## Os05g0181000 (Os05g0181000 protein), Oryza sativa

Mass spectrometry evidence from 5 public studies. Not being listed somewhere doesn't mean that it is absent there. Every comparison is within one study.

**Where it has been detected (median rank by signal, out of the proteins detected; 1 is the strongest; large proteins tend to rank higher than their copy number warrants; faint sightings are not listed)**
• leaf | #960 of 7500 (3 studies, 330 to 1600)
• cultured cells | #900 of 1900 (1 study)
• seed | #2000 of 6000 (1 study)
• seedling | #1900 of 4200 (1 study)